GART Trifunctional purine biosynthetic protein adenosine-3, Equus caballus

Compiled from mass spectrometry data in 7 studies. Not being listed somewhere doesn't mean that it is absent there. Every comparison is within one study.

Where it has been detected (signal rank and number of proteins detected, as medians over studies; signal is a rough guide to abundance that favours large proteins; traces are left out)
* right ventricle | #520 of 4600 (1 study)
* left ventricle | #610 of 3600 (2 studies, 470 to 750)
* articular cartilage | #630 of 3000 (1 study)
* yolk sac fluid | #300 of 660 (1 study)
* left atrium | #670 of 3100 (3 studies, 510 to 1000)
* right atrium | #790 of 3900 (2 studies, 620 to 970)
* common digital extensor tendon | #830 of 3800 (1 study)
* superficial digital flexor tendon | #940 of 4600 (1 study)
* deep digital flexor tendon | #890 of 3900 (1 study)
* myofibroblasts | #960 of 3200 (1 study)